Proteome of cultured synovial fibroblasts from children with oligoarticular juvenile idiopathic arthritis (rows 1–270 of 2165)

Fibroblast-like cells were grown out of synovial fluid drawn from inflamed joints of children with oligoarticular juvenile idiopathic arthritis, expanded over several passages and checked by surface markers. Cultures were either left untreated or primed for 48 hours with 20% pooled cell-free synovial fluid from patients, to mimic the inflamed joint environment. Whole-cell lysates were analysed by label-free shotgun proteomics, and this page combines both conditions.

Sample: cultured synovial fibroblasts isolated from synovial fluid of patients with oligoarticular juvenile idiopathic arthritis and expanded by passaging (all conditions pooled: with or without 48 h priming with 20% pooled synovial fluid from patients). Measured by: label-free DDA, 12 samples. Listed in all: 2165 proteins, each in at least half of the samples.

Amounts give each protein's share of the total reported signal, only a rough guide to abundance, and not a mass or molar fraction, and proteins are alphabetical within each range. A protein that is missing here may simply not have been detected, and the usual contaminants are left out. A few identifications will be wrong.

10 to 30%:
- AHNAK, Neuroblast differentiation-associated protein AHNAK [Q09666]

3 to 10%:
- S100A6, Protein S100-A6 [P06703]
- VIM, Vimentin [P08670]

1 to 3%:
- CALM3, Calmodulin-3 [P0DP25]
- CALR, Calreticulin [P27797]
- CALU, Calumenin [O43852]
- CTTN, Src substrate cortactin [Q14247]
- HSPA5, Endoplasmic reticulum chaperone BiP [P11021]
- LGALS1, Galectin-1 [P09382]
- LMNA, Prelamin-A/C [P02545]
- MAP4, Microtubule-associated protein 4 [P27816]
- NPM1, Nucleophosmin [P06748]
- P4HB, Protein disulfide-isomerase [P07237]
- RPS7, Small ribosomal subunit protein eS7 [P62081]
- S100A11, Protein S100-A11 [P31949]
- TPM4, Tropomyosin alpha-4 chain [P67936]
- TXN, Thioredoxin [P10599]

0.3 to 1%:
- ACTB, Actin, cytoplasmic 1 [P60709]
- AKAP12, A-kinase anchor protein 12 [Q02952]
- ANXA1, Annexin A1 [P04083]
- ANXA2, Annexin A2 [P07355]
- ANXA5, Annexin A5 [P08758]
- BASP1, Brain acid soluble protein 1 [P80723]
- CALD1, Caldesmon [Q05682]
- CFL1, Cofilin-1 [P23528]
- EEF1A1, Elongation factor 1-alpha 1 [P68104]
- EIF5A, Eukaryotic translation initiation factor 5A-1 [P63241]
- FKBP10, Peptidyl-prolyl cis-trans isomerase FKBP10 [Q96AY3]
- FLNA, Filamin-A [P21333]
- FN1, Fibronectin [P02751]
- GAPDH, Glyceraldehyde-3-phosphate dehydrogenase [P04406]
- HSPB1, Heat shock protein beta-1 [P04792]
- HSPB6, Heat shock protein beta-6 [O14558]
- HSPD1, 60 kDa heat shock protein, mitochondrial [P10809]
- MAP1B, Microtubule-associated protein 1B [P46821]
- MARCKS, Myristoylated alanine-rich C-kinase substrate [P29966]
- MYL6, Myosin light polypeptide 6 [P60660]
- NCL, Nucleolin [P19338]
- PARK7, Parkinson disease protein 7 [Q99497]
- PDIA3, Protein disulfide-isomerase A3 [P30101]
- PPIA, Peptidyl-prolyl cis-trans isomerase A [P62937]
- RPLP2, Large ribosomal subunit protein P2 [P05387]
- RRBP1, Ribosome-binding protein 1 [Q9P2E9]
- S100A4, Protein S100-A4 [P26447]
- SERBP1, SERPINE1 mRNA-binding protein 1 [Q8NC51]
- SH3BGRL3, SH3 domain-binding glutamic acid-rich-like protein 3 [Q9H299]
- SPTAN1, Spectrin alpha chain, non-erythrocytic 1 [Q13813]
- STIP1, Stress-induced-phosphoprotein 1 [P31948]
- TAGLN, Transgelin [Q01995]
- TAGLN2, Transgelin-2 [P37802]
- TPI1, Triosephosphate isomerase [P60174]
- VCL, Vinculin [P18206]
- YWHAZ, 14-3-3 protein zeta/delta [P63104]

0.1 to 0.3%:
- ACLY, ATP-citrate synthase [P53396]
- ACTC1, Actin, alpha cardiac muscle 1 [P68032]
- ACTN4, Alpha-actinin-4 [O43707]
- ADIRF, Adipogenesis regulatory factor [Q15847]
- AHNAK2, Protein AHNAK2 [Q8IVF2]
- AHSA1, Activator of 90 kDa heat shock protein ATPase homolog 1 [O95433]
- AK1, Adenylate kinase isoenzyme 1 [P00568]
- ALDOA, Fructose-bisphosphate aldolase A [P04075]
- ALPL, Alkaline phosphatase, tissue-nonspecific isozyme [P05186]
- ANPEP, Aminopeptidase N [P15144]
- BAG2, BAG family molecular chaperone regulator 2 [O95816]
- BAG3, BAG family molecular chaperone regulator 3 [O95817]
- BTF3, Transcription factor BTF3 [P20290]
- CANX, Calnexin [P27824]
- CAPNS1, Calpain small subunit 1 [P04632]
- CAST, Calpastatin [P20810]
- CAV1, Caveolin-1 [Q03135]
- CAVIN1, Caveolae-associated protein 1 [Q6NZI2]
- CD44, CD44 antigen [P16070]
- CD59, CD59 glycoprotein [P13987]
- CD99, CD99 antigen [P14209]
- CKAP4, Cytoskeleton-associated protein 4 [Q07065]
- CLIC4, Chloride intracellular channel protein 4 [Q9Y696]
- CLTA, Clathrin light chain A [P09496]
- CLTB, Clathrin light chain B [P09497]
- CNN2, Calponin-2 [Q99439]
- COL1A1, Collagen alpha-1(I) chain [P02452]
- COL1A2, Collagen alpha-2(I) chain [P08123]
- CRYAB, Alpha-crystallin B chain [P02511]
- CSPG4, Chondroitin sulfate proteoglycan 4 [Q6UVK1]
- CTNNA1, Catenin alpha-1 [P35221]
- DBN1, Drebrin [Q16643]
- DBNL, Drebrin-like protein [Q9UJU6]
- DDT, D-dopachrome decarboxylase [P30046]
- EEA1, Early endosome antigen 1 [Q15075]
- EEF1B2, Elongation factor 1-beta [P24534]
- EEF1D, Elongation factor 1-delta [P29692]
- EIF4B, Eukaryotic translation initiation factor 4B [P23588]
- EIF4H, Eukaryotic translation initiation factor 4H [Q15056]
- ENO1, Alpha-enolase [P06733]
- ERP29, Endoplasmic reticulum resident protein 29 [P30040]
- FABP3, Fatty acid-binding protein, heart [P05413]
- FKBP9, Peptidyl-prolyl cis-trans isomerase FKBP9 [O95302]
- FLNB, Filamin-B [O75369]
- FUBP1, Far upstream element-binding protein 1 [Q96AE4]
- GTF2A1, Transcription initiation factor IIA subunit 1 [P52655]
- H1-5, Histone H1.5 [P16401]
- H2AC20, Histone H2A type 2-C [Q16777]
- H4C1, Histone H4 [P62805]
- HDGF, Hepatoma-derived growth factor [P51858]
- HDGFL2, Hepatoma-derived growth factor-related protein 2 [Q7Z4V5]
- HMGB1, High mobility group protein B1 [P09429]
- HNRNPA2B1, Heterogeneous nuclear ribonucleoproteins A2/B1 [P22626]
- HNRNPK, Heterogeneous nuclear ribonucleoprotein K [P61978]
- HSP90B1, Endoplasmin [P14625]
- HSPA8, Heat shock cognate 71 kDa protein [P11142]
- HSPA9, Stress-70 protein, mitochondrial [P38646]
- HSPE1, 10 kDa heat shock protein, mitochondrial [P61604]
- ITGB1, Integrin beta-1 [P05556]
- LASP1, LIM and SH3 domain protein 1 [Q14847]
- LRPAP1, Alpha-2-macroglobulin receptor-associated protein [P30533]
- LRRFIP1, Leucine-rich repeat flightless-interacting protein 1 [Q32MZ4]
- MT2A, Metallothionein-2 [P02795]
- MYH9, Myosin-9 [P35579]
- NUCB1, Nucleobindin-1 [Q02818]
- NUCB2, Nucleobindin-2 [P80303]
- PCBP1, Poly(rC)-binding protein 1 [Q15365]
- PDIA4, Protein disulfide-isomerase A4 [P13667]
- PEA15, Astrocytic phosphoprotein PEA-15 [Q15121]
- PEBP1, Phosphatidylethanolamine-binding protein 1 [P30086]
- PFN1, Profilin-1 [P07737]
- PGAM1, Phosphoglycerate mutase 1 [P18669]
- PKM, Pyruvate kinase PKM [P14618]
- PLEC, Plectin [Q15149]
- PLIN3, Perilipin-3 [O60664]
- PPP1R12A, Protein phosphatase 1 regulatory subunit 12A [O14974]
- PRDX1, Peroxiredoxin-1 [Q06830]
- PRDX5, Peroxiredoxin-5, mitochondrial [P30044]
- PRDX6, Peroxiredoxin-6 [P30041]
- PRKCSH, Glucosidase 2 subunit beta [P14314]
- PSAP, Prosaposin [P07602]
- PTMA, Prothymosin alpha [P06454]
- PTMS, Parathymosin [P20962]
- RAD23B, UV excision repair protein RAD23 homolog B [P54727]
- RBMX, RNA-binding motif protein, X chromosome [P38159]
- RCN1, Reticulocalbin-1 [Q15293]
- RCN3, Reticulocalbin-3 [Q96D15]
- RPLP1, Large ribosomal subunit protein P1 [P05386]
- RPS12, Small ribosomal subunit protein eS12 [P25398]
- RPS19, Small ribosomal subunit protein eS19 [P39019]
- RPS25, Small ribosomal subunit protein eS25 [P62851]
- RPS28, Small ribosomal subunit protein eS28 [P62857]
- RTN4, Reticulon-4 [Q9NQC3]
- S100A10, Protein S100-A10 [P60903]
- S100A13, Protein S100-A13 [Q99584]
- SCP2, Sterol carrier protein 2 [P22307]
- SET, Protein SET [Q01105]
- SOD1, Superoxide dismutase [Cu-Zn] [P00441]
- SPTBN1, Spectrin beta chain, non-erythrocytic 1 [Q01082]
- SRSF1, Serine/arginine-rich splicing factor 1 [Q07955]
- SSB, Lupus La protein [P05455]
- STMN1, Stathmin [P16949]
- TBCA, Tubulin-specific chaperone A [O75347]
- TMSB4X, Thymosin beta-4 [P62328]
- TNKS1BP1, 182 kDa tankyrase-1-binding protein [Q9C0C2]
- TPD52L2, Tumor protein D54 [O43399]
- TPM2, Tropomyosin beta chain [P07951]
- TPM3, Tropomyosin alpha-3 chain [P06753]
- TPT1, Translationally-controlled tumor protein [P13693]
- UBE2L3, Ubiquitin-conjugating enzyme E2 L3 [P68036]
- UCHL1, Ubiquitin carboxyl-terminal hydrolase isozyme L1 [P09936]
- YBX1, Y-box-binding protein 1 [P67809]
- YWHAB, 14-3-3 protein beta/alpha [P31946]
- YWHAE, 14-3-3 protein epsilon [P62258]
- YWHAQ, 14-3-3 protein theta [P27348]
- ZYX, Zyxin [Q15942]

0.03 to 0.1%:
- ALCAM, CD166 antigen [Q13740]
- APOE, Apolipoprotein E [P02649]
- ATP5IF1, ATPase inhibitor, mitochondrial [Q9UII2]
- ATP5PD, ATP synthase peripheral stalk subunit d, mitochondrial [O75947]
- BSG, Basigin [P35613]
- C1QBP, Complement component 1 Q subcomponent-binding protein, mitochondrial [Q07021]
- CAPG, Macrophage-capping protein [P40121]
- CAPRIN1, Caprin-1 [Q14444]
- CAVIN3, Caveolae-associated protein 3 [Q969G5]
- CD2AP, CD2-associated protein [Q9Y5K6]
- CDV3, Protein CDV3 homolog [Q9UKY7]
- CHMP4B, Charged multivesicular body protein 4b [Q9H444]
- CHMP5, Charged multivesicular body protein 5 [Q9NZZ3]
- CKB, Creatine kinase B-type [P12277]
- CLIC1, Chloride intracellular channel protein 1 [O00299]
- CLIP1, CAP-Gly domain-containing linker protein 1 [P30622]
- CNN3, Calponin-3 [Q15417]
- COL12A1, Collagen alpha-1(XII) chain [Q99715]
- COL6A3, Collagen alpha-3(VI) chain [P12111]
- COX5A, Cytochrome c oxidase subunit 5A, mitochondrial [P20674]
- COX5B, Cytochrome c oxidase subunit 5B, mitochondrial [P10606]
- CTSB, Cathepsin B [P07858]
- DCTN2, Dynactin subunit 2 [Q13561]
- DDAH1, N(G),N(G)-dimethylarginine dimethylaminohydrolase 1 [O94760]
- DECR1, 2,4-dienoyl-CoA reductase [(3E)-enoyl-CoA-producing], mitochondrial [Q16698]
- DUT, Deoxyuridine 5'-triphosphate nucleotidohydrolase, mitochondrial [P33316]
- EEF2, Elongation factor 2 [P13639]
- ENAH, Protein enabled homolog [Q8N8S7]
- FKBP3, Peptidyl-prolyl cis-trans isomerase FKBP3 [Q00688]
- FLNC, Filamin-C [Q14315]
- FSTL1, Follistatin-related protein 1 [Q12841]
- GAA, Lysosomal alpha-glucosidase [P10253]
- GOLGA3, Golgin subfamily A member 3 [Q08378]
- GSN, Gelsolin [P06396]
- HNRNPD, Heterogeneous nuclear ribonucleoprotein D0 [Q14103]
- HSP90AA1, Heat shock protein HSP 90-alpha [P07900]
- HSP90AB1, Heat shock protein HSP 90-beta [P08238]
- HSPA1B, Heat shock 70 kDa protein 1B [P0DMV9]
- HSPB7, Heat shock protein beta-7 [Q9UBY9]
- IMPDH2, Inosine-5'-monophosphate dehydrogenase 2 [P12268]
- ITGA5, Integrin alpha-5 [P08648]
- ITGAV, Integrin alpha-V [P06756]
- ITGB2, Integrin beta-2 [P05107]
- KHSRP, Far upstream element-binding protein 2 [Q92945]
- KTN1, Kinectin [Q86UP2]
- LAMP1, Lysosome-associated membrane glycoprotein 1 [P11279]
- LDHA, L-lactate dehydrogenase A chain [P00338]
- LGALS3, Galectin-3 [P17931]
- LMO7, LIM domain only protein 7 [Q8WWI1]
- LRRC59, Leucine-rich repeat-containing protein 59 [Q96AG4]
- MAP1A, Microtubule-associated protein 1A [P78559]
- MDH2, Malate dehydrogenase, mitochondrial [P40926]
- MSN, Moesin [P26038]
- MTDH, Protein LYRIC [Q86UE4]
- MTPN, Myotrophin [P58546]
- NACA, Nascent polypeptide-associated complex subunit alpha, muscle-specific form [E9PAV3]
- NAP1L1, Nucleosome assembly protein 1-like 1 [P55209]
- NASP, Nuclear autoantigenic sperm protein [P49321]
- NEXN, Nexilin [Q0ZGT2]
- NHERF1, Na(+)/H(+) exchange regulatory cofactor NHE-RF1 [O14745]
- NIFK, MKI67 FHA domain-interacting nucleolar phosphoprotein [Q9BYG3]
- NIN, Ninein [Q8N4C6]
- NME1, Nucleoside diphosphate kinase A [P15531]
- NNMT, Nicotinamide N-methyltransferase [P40261]
- NUCKS1, Nuclear ubiquitous casein and cyclin-dependent kinase substrate 1 [Q9H1E3]
- PALM2AKAP2, PALM2-AKAP2 fusion protein [Q9Y2D5]
- PDAP1, 28 kDa heat- and acid-stable phosphoprotein [Q13442]
- PDCD5, Programmed cell death protein 5 [O14737]
- PDIA6, Protein disulfide-isomerase A6 [Q15084]
- PPIB, Peptidyl-prolyl cis-trans isomerase B [P23284]
- PRDX2, Peroxiredoxin-2 [P32119]
- PRDX3, Thioredoxin-dependent peroxide reductase, mitochondrial [P30048]
- PRRC2C, Protein PRRC2C [Q9Y520]
- PSMA1, Proteasome subunit alpha type-1 [P25786]
- PSME1, Proteasome activator complex subunit 1 [Q06323]
- RANBP1, Ran-specific GTPase-activating protein [P43487]
- RPL23A, Large ribosomal subunit protein uL23 [P62750]
- RPL29, Large ribosomal subunit protein eL29 [P47914]
- RPS17, Small ribosomal subunit protein eS17 [P08708]
- RPS21, Small ribosomal subunit protein eS21 [P63220]
- S100A16, Protein S100-A16 [Q96FQ6]
- SERPINH1, Serpin H1 [P50454]
- SF1, Splicing factor 1 [Q15637]
- SF3B2, Splicing factor 3B subunit 2 [Q13435]
- SKP1, S-phase kinase-associated protein 1 [P63208]
- SRSF2, Serine/arginine-rich splicing factor 2 [Q01130]
- ST13, Hsc70-interacting protein [P50502]
- STOM, Stomatin [P27105]
- SYNCRIP, Heterogeneous nuclear ribonucleoprotein Q [O60506]
- TKT, Transketolase [P29401]
- TLN1, Talin-1 [Q9Y490]
- TPM1, Tropomyosin alpha-1 chain [P09493]
- TUBA1A, Tubulin alpha-1A chain [Q71U36]
- TUBB, Tubulin beta chain [P07437]
- TXNDC5, Thioredoxin domain-containing protein 5 [Q8NBS9]
- UBA52, Ubiquitin-ribosomal protein eL40 fusion protein [P62987]
- UBAP2L, Ubiquitin-associated protein 2-like [Q14157]
- UBE2N, Ubiquitin-conjugating enzyme E2 N [P61088]
- UFM1, Ubiquitin-fold modifier 1 [P61960]
- VCP, Transitional endoplasmic reticulum ATPase [P55072]
- YAP1, Transcriptional coactivator YAP1 [P46937]

AHNAK leads the list, ahead of vimentin, S100A6 and ER folding chaperones such as P4HB, calreticulin, BiP and calumenin, consistent with a matrix-secreting mesenchymal cell. Contractile and actin-binding proteins (tropomyosin-4, caldesmon, transgelin, filamin-A, cortactin) rank high, as is typical of cultured fibroblasts with a myofibroblast-like tone. The 12 samples come from only 6 donors, each analysed both unprimed and primed. These cells were selected by adherence and passaging from fluid rather than isolated from synovial tissue, so they may differ from fibroblasts resident in the joint lining.